Cklf – Chemokine-like factor in Mus musculus [Q9DAS1]

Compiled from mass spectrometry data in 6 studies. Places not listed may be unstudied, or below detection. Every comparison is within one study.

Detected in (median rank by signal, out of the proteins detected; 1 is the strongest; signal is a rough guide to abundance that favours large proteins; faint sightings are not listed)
* sperm  no. 1400 of 3800 (2 studies, 1100 to 1800)
* hematopoietic progenitor cells  no. 3400 of 6600 (1 study)
* IMG microglial cells  no. 4000 of 7300 (1 study)
* testis  no. 5600 of 8400 (1 study)

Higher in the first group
* CD3/CD28 activation for 48 h vs non-stimulated, empty vector [primary CD4+ T cells from mice transduced with an empty vector]: 1.8-fold (n=4)